Proteins in mitochondrial extracts from wild-type Arabidopsis thaliana (Col-0) (1 to 156 of 1252)

Mitochondria were isolated from wild-type Columbia-0 Arabidopsis plants and their proteins identified by mass spectrometry. This wild-type material served as the reference for studying FRIENDLY, a cytosolic protein whose loss causes mitochondria to clump together.

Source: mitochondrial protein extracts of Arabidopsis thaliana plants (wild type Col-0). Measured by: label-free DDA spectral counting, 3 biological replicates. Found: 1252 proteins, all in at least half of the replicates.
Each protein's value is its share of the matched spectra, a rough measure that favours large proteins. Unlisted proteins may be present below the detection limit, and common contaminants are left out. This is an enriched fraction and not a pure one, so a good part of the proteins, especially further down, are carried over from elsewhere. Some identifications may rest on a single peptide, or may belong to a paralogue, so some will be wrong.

* GLDP1 (Glycine dehydrogenase (decarboxylating) 1, mitochondrial) [Q94B78] | 23000 ppm, annotated in: mitochondrion
* At5g08670/At5g08680/At5g08690 (ATP synthase subunit beta-1, mitochondrial) [P83483] | 18000 ppm, annotated in: mitochondrion
* SHM1 (Serine hydroxymethyltransferase 1, mitochondrial) [Q9SZJ5] | 17000 ppm, annotated in: mitochondrion and cytoplasm
* AAC1 (ADP,ATP carrier protein 1, mitochondrial) [P31167] | 15000 ppm, annotated in: mitochondrion
* GDCST (Aminomethyltransferase, mitochondrial) [O65396] | 13000 ppm, annotated in: mitochondrion
* At2g07698 (ATPase, F1 complex, alpha subunit ...) [AT2G07698] | 13000 ppm
* CPN60 (Chaperonin CPN60, mitochondrial) [P29197] | 9900 ppm, annotated in: mitochondrion
* At3g55410 (2-oxoglutarate dehydrogenase, E1 c...) [AT3G55410] | 9700 ppm
* LPD1 (Dihydrolipoyl dehydrogenase 1, mitochondrial) [Q9M5K3] | 9400 ppm, annotated in: mitochondrion
* HSP70-9 (Heat shock 70 kDa protein 9, mitochondrial) [Q8GUM2] | 9300 ppm, annotated in: mitochondrion and cytoplasm
* ACO3 (Aconitate hydratase 3, mitochondrial) [Q9SIB9] | 9200 ppm, annotated in: mitochondrion and cytoplasm
* At2g21870 (Probable ATP synthase 24 kDa subunit, mitochondrial) [Q9SJ12] | 7500 ppm, annotated in: mitochondrion
* EMB1467 (NADH dehydrogenase [ubiquinone] iron-sulfur protein 1, mitochondrial) [Q9FGI6] | 6600 ppm, annotated in: mitochondrion
* MPPbeta (Probable mitochondrial-processing peptidase subunit beta, mitochondrial) [Q42290] | 6500 ppm, annotated in: mitochondrion
* At3g52300 (ATP synthase subunit d, mitochondrial) [Q9FT52] | 6500 ppm, annotated in: mitochondrion
* At2g33210 (Chaperonin CPN60-like 1, mitochondrial) [Q8L7B5] | 6400 ppm, annotated in: mitochondrion
* At1g53240 (Malate dehydrogenase 1, mitochondrial) [Q9ZP06] | 6100 ppm, annotated in: mitochondrion
* GLDP2 (Glycine dehydrogenase (decarboxylating) 2, mitochondrial) [O80988] | 5800 ppm, annotated in: mitochondrion
* DTC (Mitochondrial dicarboxylate/tricarboxylate transporter DTC) [Q9C5M0] | 5700 ppm, annotated in: mitochondrion
* ADK1 (Adenylate kinase 4) [O82514] | 5700 ppm, annotated in: cytoplasm
* NAD-ME2 (NAD-dependent malic enzyme 2, mitochondrial) [Q8L7K9] | 5600 ppm, annotated in: mitochondrion
* TUFA (Elongation factor Tu, mitochondrial) [Q9ZT91] | 5600 ppm, annotated in: mitochondrion
* At3g13930 (Dihydrolipoyllysine-residue acetyltransferase component 2 of pyruvate dehydrogenase complex, mitochondrial) [Q8RWN9] | 5400 ppm, annotated in: mitochondrion
* MPPalpha1 (Probable mitochondrial-processing peptidase subunit alpha-1, mitochondrial) [Q9ZU25] | 5400 ppm, annotated in: mitochondrion
* SDH1-1 (Succinate dehydrogenase [ubiquinone] flavoprotein subunit 1, mitochondrial) [O82663] | 5300 ppm, annotated in: mitochondrion
* VDAC1 (Mitochondrial outer membrane protein porin 1) [Q9SRH5] | 5200 ppm, annotated in: mitochondrion
* HSP90-6 (Heat shock protein 90-6, mitochondrial) [F4JFN3] | 4700 ppm, annotated in: mitochondrion
* At2g20420 (Succinate--CoA ligase [ADP-forming] subunit beta, mitochondrial) [O82662] | 4700 ppm, annotated in: mitochondrion
* HSP70-10 (Heat shock 70 kDa protein 10, mitochondrial) [Q9LDZ0] | 4600 ppm, annotated in: mitochondrion
* ACO2 (Aconitate hydratase 2, mitochondrial) [Q94A28] | 4500 ppm, annotated in: mitochondrion
* GDH1 (Glycine cleavage system H protein 1, mitochondrial) [P25855] | 4500 ppm, annotated in: mitochondrion
* BOU (Mitochondrial carnitine/acylcarnitine carrier-like protein) [Q93XM7] | 4400 ppm, annotated in: mitochondrion
* E1 ALPHA (Pyruvate dehydrogenase E1 component subunit alpha-1, mitochondrial) [P52901] | 4400 ppm, annotated in: mitochondrion
* At5g08530 (NADH dehydrogenase [ubiquinone] flavoprotein 1, mitochondrial) [Q9FNN5] | 4300 ppm, annotated in: mitochondrion
* MSD1 (Superoxide dismutase [Mn] 1, mitochondrial) [O81235] | 4200 ppm, annotated in: mitochondrion
* MPT3 (Mitochondrial phosphate carrier protein 3, mitochondrial) [Q9FMU6] | 4100 ppm, annotated in: mitochondrion
* At5g08300 (Succinate--CoA ligase [ADP-forming] subunit alpha-1, mitochondrial) [P68209] | 4100 ppm, annotated in: mitochondrion
* FUM1 (Fumarate hydratase 1, mitochondrial) [P93033] | 4100 ppm, annotated in: mitochondrion
* LPD2 (Dihydrolipoyl dehydrogenase 2, mitochondrial) [Q9M5K2] | 4000 ppm, annotated in: mitochondrion
* CYSC1 (Bifunctional L-3-cyanoalanine synthase/cysteine synthase C1, mitochondrial) [Q9S757] | 4000 ppm, annotated in: mitochondrion
* ASP1 (Aspartate aminotransferase, mitochondrial) [P46643] | 3900 ppm, annotated in: mitochondrion
* CSY4 (Citrate synthase 4, mitochondrial) [P20115] | 3900 ppm, annotated in: mitochondrion
* PHB3 (Prohibitin-3, mitochondrial) [O04331] | 3900 ppm, annotated in: cell membrane and mitochondrion
* NIFS1 (Cysteine desulfurase, mitochondrial) [O49543] | 3800 ppm, annotated in: mitochondrion
* At3g13860 (Chaperonin CPN60-like 2, mitochondrial) [Q93ZM7] | 3700 ppm, annotated in: mitochondrion
* PDH2 (Pyruvate dehydrogenase E1 component subunit beta-1, mitochondrial) [Q38799] | 3700 ppm, annotated in: mitochondrion
* MIRO1 (Mitochondrial Rho GTPase 1) [Q8RXF8] | 3600 ppm, annotated in: mitochondrion
* At5g52840 (Probable NADH dehydrogenase [ubiquinone] 1 alpha subcomplex subunit 5, mitochondrial) [Q9FLX7] | 3600 ppm, annotated in: mitochondrion
* VDAC2 (Mitochondrial outer membrane protein porin 2) [Q9FJX3] | 3500 ppm, annotated in: mitochondrion
* ALDH2B4 (Aldehyde dehydrogenase family 2 member B4, mitochondrial) [Q9SU63] | 3500 ppm, annotated in: mitochondrion
* ALDH12A1 (Delta-1-pyrroline-5-carboxylate dehydrogenase 12A1, mitochondrial) [Q8VZC3] | 3500 ppm, annotated in: mitochondrion
* CAT3 (Catalase-3) [Q42547] | 3500 ppm, annotated in: peroxisome
* AGT2 (Alanine--glyoxylate aminotransferase 2 homolog 1, mitochondrial) [Q940M2] | 3500 ppm, annotated in: mitochondrion
* CBSX3 (CBS domain-containing protein CBSX3, mitochondrial) [Q9LEV3] | 3400 ppm, annotated in: mitochondrion
* NAD-ME1 (NAD-dependent malic enzyme 1, mitochondrial) [Q9SIU0] | 3300 ppm, annotated in: mitochondrion
* At2g20360 (NADH dehydrogenase [ubiquinone] 1 alpha subcomplex subunit 9, mitochondrial) [Q9SK66] | 3300 ppm, annotated in: mitochondrion
* AT1G07920.1-AT1G07930.1-AT1G07940.1-AT5G | 3200 ppm
* GAMMACA2 (Gamma carbonic anhydrase 2, mitochondrial) [Q9C6B3] | 3200 ppm, annotated in: mitochondrion
* ATPC (ATP synthase subunit gamma, mitochondrial) [Q96250] | 3200 ppm, annotated in: mitochondrion
* FDH1 (Formate dehydrogenase, chloroplastic/mitochondrial) [Q9S7E4] | 3100 ppm, annotated in: mitochondrion and plastid
* RCA (Ribulose bisphosphate carboxylase/oxygenase activase, chloroplastic) [P10896] | 3100 ppm, annotated in: plastid and chloroplast
* At3g62530 (ARM repeat superfamily protein) [AT3G62530] | 3000 ppm
* LOS1 (Elongation factor 2) [Q9ASR1] | 3000 ppm, annotated in: cytoplasm
* At5g65750 (2-oxoglutarate dehydrogenase, E1 c...) [AT5G65750] | 3000 ppm
* MS1 (5-methyltetrahydropteroyltriglutamate--homocysteine methyltransferase 1) [O50008] | 3000 ppm, annotated in: cytoplasm and cytosol
* OASC (Cysteine synthase, mitochondrial) [Q43725] | 2900 ppm, annotated in: mitochondrion
* RH53 (DEAD-box ATP-dependent RNA helicase 53, mitochondrial) [Q9LUW5] | 2900 ppm, annotated in: mitochondrion
* POP2 (Gamma-aminobutyrate transaminase POP2, mitochondrial) [Q94CE5] | 2800 ppm, annotated in: mitochondrion
* GLO1 (Glycolate oxidase 1) [Q9LRR9] | 2800 ppm, annotated in: peroxisome
* At5g13450 (ATP synthase subunit O, mitochondrial) [Q96251] | 2700 ppm, annotated in: mitochondrion
* PMD2 (Peroxisomal and mitochondrial division factor 2) [Q9SHJ6] | 2700 ppm, annotated in: mitochondrion
* CPN10 (10 kDa chaperonin, mitochondrial) [P34893] | 2700 ppm, annotated in: mitochondrion
* ARGAH2 (Arginase 2, chloroplastic/mitochondrial) [Q9ZPF5] | 2600 ppm, annotated in: mitochondrion and plastid
* SHM2 (Serine hydroxymethyltransferase 2, mitochondrial) [Q94C74] | 2600 ppm, annotated in: mitochondrion
* ADK2 (Adenylate kinase 3) [Q9FK35] | 2600 ppm, annotated in: cytoplasm
* IDH1 (Isocitrate dehydrogenase [NAD] regulatory subunit 1, mitochondrial) [Q8LFC0] | 2600 ppm, annotated in: mitochondrion
* At5g55070 (Dihydrolipoyllysine-residue succinyltransferase component of 2-oxoglutarate dehydrogenase complex 1, mitochondrial) [Q9FLQ4] | 2600 ppm, annotated in: mitochondrion
* ALDH6B2 (Methylmalonate-semialdehyde dehydrogenase [acylating], mitochondrial) [Q0WM29] | 2600 ppm, annotated in: mitochondrion
* PHB2 (Prohibitin-2, mitochondrial) [Q9ZNT7] | 2500 ppm, annotated in: mitochondrion
* IDH5 (Isocitrate dehydrogenase [NAD] catalytic subunit 5, mitochondrial) [Q945K7] | 2500 ppm, annotated in: mitochondrion
* IAR4 (Pyruvate dehydrogenase E1 component subunit alpha-2, mitochondrial) [Q8H1Y0] | 2500 ppm, annotated in: mitochondrion
* AT5G08060.1 (unknown protein) | 2500 ppm
* MDAR5 (Monodehydroascorbate reductase, chloroplastic/mitochondrial) [P92947] | 2500 ppm, annotated in: plastid and chloroplast
* STR1 (Thiosulfate/3-mercaptopyruvate sulfurtransferase 1, mitochondrial) [O64530] | 2400 ppm, annotated in: mitochondrion
* HXK1 (Hexokinase-1) [Q42525] | 2400 ppm, annotated in: mitochondrion and nucleus
* ALAAT1 (Alanine aminotransferase 1, mitochondrial) [F4I7I0] | 2400 ppm, annotated in: mitochondrion
* CBR2 (NADH-cytochrome b5 reductase-like protein) [P83291] | 2400 ppm, annotated in: mitochondrion
* GLDH (L-galactono-1,4-lactone dehydrogenase, mitochondrial) [Q9SU56] | 2400 ppm, annotated in: mitochondrion
* VDAC3 (Mitochondrial outer membrane protein porin 3) [Q9SMX3] | 2400 ppm, annotated in: cell membrane and mitochondrion
* FTSH4 (ATP-dependent zinc metalloprotease FTSH 4, mitochondrial) [O80983] | 2400 ppm, annotated in: mitochondrion
* ALDH5F1 (Succinate-semialdehyde dehydrogenase, mitochondrial) [Q9SAK4] | 2400 ppm, annotated in: mitochondrion
* LON1 (Lon protease homolog 1, mitochondrial) [P93655] | 2300 ppm, annotated in: mitochondrion
* ADNT1 (Mitochondrial adenine nucleotide transporter ADNT1) [O04619] | 2300 ppm, annotated in: mitochondrion
* PRXIIF (Peroxiredoxin-2F, mitochondrial) [Q9M7T0] | 2300 ppm, annotated in: mitochondrion
* SDP6 (Glycerol-3-phosphate dehydrogenase SDP6, mitochondrial) [Q9SS48] | 2300 ppm, annotated in: mitochondrion
* TKL-1 (Transketolase-1, chloroplastic) [Q8RWV0] | 2200 ppm, annotated in: plastid and chloroplast
* CYC1-2 (Cytochrome c1 2, heme protein, mitochondrial) [Q9FKS5] | 2200 ppm, annotated in: mitochondrion
* AT3G59820.2 (LETM1-like protein) | 2200 ppm
* GGAT1 (Glutamate--glyoxylate aminotransferase 1) [Q9LR30] | 2200 ppm, annotated in: peroxisome
* TOM40-1 (Mitochondrial import receptor subunit TOM40-1) [Q9LHE5] | 2100 ppm, annotated in: mitochondrion
* PGK1 (Phosphoglycerate kinase 1, chloroplastic) [Q9LD57] | 2100 ppm, annotated in: plastid and chloroplast
* QCR7-1 (Cytochrome b-c1 complex subunit 7-1, mitochondrial) [Q9SUU5] | 2100 ppm, annotated in: mitochondrion
* BCE2 (Lipoamide acyltransferase component of branched-chain alpha-keto acid dehydrogenase complex, mitochondrial) [Q9M7Z1] | 2000 ppm, annotated in: mitochondrion
* COX6B-1 (Cytochrome c oxidase subunit 6b-1) [Q9S7L9] | 2000 ppm, annotated in: mitochondrion
* COX5B-1 (Cytochrome c oxidase subunit 5b-1, mitochondrial) [Q9LW15] | 2000 ppm, annotated in: mitochondrion
* PED1 (3-ketoacyl-CoA thiolase 2, peroxisomal) [Q56WD9] | 2000 ppm, annotated in: peroxisome and glyoxysome
* At2g27730 (Uncharacterized protein At2g27730, mitochondrial) [Q9ZUX4] | 2000 ppm, annotated in: mitochondrion
* SDH2-1 (Succinate dehydrogenase [ubiquinone] iron-sulfur subunit 1, mitochondrial) [Q8LBZ7] | 2000 ppm, annotated in: mitochondrion
* PUMP1 (Mitochondrial uncoupling protein 1) [O81845] | 2000 ppm, annotated in: mitochondrion
* FTSH3 (ATP-dependent zinc metalloprotease FTSH 3, mitochondrial) [Q84WU8] | 1900 ppm, annotated in: mitochondrion
* LTA3 (Dihydrolipoyllysine-residue acetyltransferase component 1 of pyruvate dehydrogenase complex, mitochondrial) [Q0WQF7] | 1900 ppm, annotated in: mitochondrion
* At3g12260 (NADH dehydrogenase [ubiquinone] 1 alpha subcomplex subunit 6) [Q9LHI0] | 1900 ppm, annotated in: mitochondrion
* BIO2 (Biotin synthase, mitochondrial) [P54967] | 1900 ppm, annotated in: mitochondrion
* At4g27585 (SPFH/Band 7/PHB domain-containing ...) [AT4G27585] | 1900 ppm
* VHA-A (V-type proton ATPase catalytic subunit A) [O23654] | 1800 ppm, annotated in: vacuole
* At5g24165 (unknown protein) [AT5G24165] | 1800 ppm
* SDH5 (Succinate dehydrogenase subunit 5, mitochondrial) [Q9SX77] | 1800 ppm, annotated in: mitochondrion
* CPN60A1 (Chaperonin 60 subunit alpha 1, chloroplastic) [P21238] | 1800 ppm, annotated in: plastid and chloroplast
* At1g51650 (ATP synthase subunit epsilon, mitochondrial) [Q96253] | 1800 ppm, annotated in: mitochondrion
* At1g55890 (Small ribosomal subunit protein mS78 (rPPR3a)) [Q9LG23] | 1800 ppm, annotated in: mitochondrion
* At3g03100 (Probable NADH dehydrogenase [ubiquinone] 1 alpha subcomplex subunit 12) [Q9M9M9] | 1800 ppm, annotated in: mitochondrion
* NAD7 (NADH dehydrogenase [ubiquinone] iron-sulfur protein 2) [P93306] | 1700 ppm, annotated in: mitochondrion
* BGLU18 (Beta-D-glucopyranosyl abscisate beta-glucosidase) [Q9SE50] | 1700 ppm, annotated in: endoplasmic reticulum
* RPS6A (Small ribosomal subunit protein eS6z) [O48549] | 1700 ppm
* AT2G07707.1-ATMG00480.1 (Plant mitochondrial AT...) | 1700 ppm
* MIC60 (MICOS complex subunit MIC60, mitochondrial) [Q9ASV5] | 1700 ppm, annotated in: mitochondrion
* NDPK3 (Nucleoside diphosphate kinase III, chloroplastic/mitochondrial) [O49203] | 1700 ppm, annotated in: plastid and chloroplast
* GAPC2 (Glyceraldehyde-3-phosphate dehydrogenase GAPC2, cytosolic) [Q9FX54] | 1700 ppm, annotated in: cytoplasm and nucleus
* CAT2 (Catalase-2) [P25819] | 1600 ppm, annotated in: cytoplasm and cytosol
* At4g02580 (NADH dehydrogenase [ubiquinone] flavoprotein 2, mitochondrial) [O22769] | 1600 ppm, annotated in: mitochondrion
* TIM44-2 (Mitochondrial import inner membrane translocase subunit TIM44-2) [Q5XF06] | 1600 ppm, annotated in: mitochondrion
* At5g47030 (ATP synthase subunit delta', mitochondrial) [Q96252] | 1600 ppm, annotated in: mitochondrion
* CYP19-3 (Peptidyl-prolyl cis-trans isomerase CYP19-3) [Q38867] | 1600 ppm, annotated in: cytoplasm
* HSP70-1 (Heat shock 70 kDa protein 1) [P22953] | 1600 ppm, annotated in: cytoplasm and cytosol
* CPN60B1 (Chaperonin 60 subunit beta 1, chloroplastic) [P21240] | 1600 ppm, annotated in: plastid and chloroplast
* At4g35850 (Pentatricopeptide repeat-containing protein At4g35850, mitochondrial) [Q8VYR5] | 1600 ppm, annotated in: mitochondrion
* MCCA (Methylcrotonoyl-CoA carboxylase subunit alpha, mitochondrial) [Q42523] | 1600 ppm, annotated in: mitochondrion
* At5g15980 (Small ribosomal subunit protein mS81 (rPPR8)) [Q8LPF1] | 1600 ppm, annotated in: mitochondrion
* FRO1 (NADH dehydrogenase [ubiquinone] iron-sulfur protein 4, mitochondrial) [Q9FJW4] | 1600 ppm, annotated in: mitochondrion
* At3g13160 (Small ribosomal subunit protein mS79 (rPPR3b)) [Q9LK57] | 1600 ppm, annotated in: mitochondrion
* At5g14590 (Isocitrate dehydrogenase [NADP], chloroplastic/mitochondrial) [Q8LPJ5] | 1600 ppm, annotated in: plastid and chloroplast
* RPL4D (Large ribosomal subunit protein uL4y) [P49691] | 1500 ppm
* GAPA1 (Glyceraldehyde-3-phosphate dehydrogenase GAPA1, chloroplastic) [P25856] | 1500 ppm, annotated in: plastid and chloroplast
* At2g37230 (Large ribosomal subunit protein mL102 (rPPR5)) [Q9ZUU3] | 1500 ppm, annotated in: mitochondrion
* GAMMACAL1 (Gamma carbonic anhydrase-like 1, mitochondrial) [Q9FMV1] | 1500 ppm, annotated in: mitochondrion
* APXS (L-ascorbate peroxidase S, chloroplastic/mitochondrial) [Q42592] | 1500 ppm, annotated in: mitochondrion and plastid
* MCCB (Methylcrotonoyl-CoA carboxylase beta chain, mitochondrial) [Q9LDD8] | 1500 ppm, annotated in: mitochondrion
* HPR (Glycerate dehydrogenase HPR, peroxisomal) [Q9C9W5] | 1500 ppm, annotated in: peroxisome
* NAD9 (NADH dehydrogenase [ubiquinone] iron-sulfur protein 3) [Q95748] | 1500 ppm, annotated in: mitochondrion
* At4g26910 (Dihydrolipoyllysine-residue succinyltransferase component of 2-oxoglutarate dehydrogenase complex 2, mitochondrial) [Q8H107] | 1500 ppm, annotated in: mitochondrion
* At2g45060 (Alanine-tRNA ligase) [AT2G45060] | 1500 ppm
* At4g36680 (Small ribosomal subunit protein mL103 (rPPR7)) [Q9M065] | 1500 ppm, annotated in: mitochondrion
* At3g03060 (P-loop containing nucleoside triph...) [AT3G03060] | 1500 ppm
* AT5G63620.1 (GroES-like zinc-binding alcohol de...) | 1500 ppm
* EFTS (Elongation factor Ts, mitochondrial) [Q5XF75] | 1500 ppm, annotated in: mitochondrion
* GDH3 (Glycine cleavage system H protein 3, mitochondrial) [Q9LQL0] | 1500 ppm, annotated in: mitochondrion

Values are each protein's share of all spectra in the sample, not absolute amounts. The most abundant proteins include the P protein of glycine decarboxylase, ATP synthase subunit beta, serine hydroxymethyltransferase and the ADP/ATP carrier, followed by other glycine decarboxylase and ATP synthase subunits, TCA-cycle enzymes and mitochondrial chaperones. Glycine decarboxylase and serine hydroxymethyltransferase carry out the mitochondrial step of photorespiration in green tissue.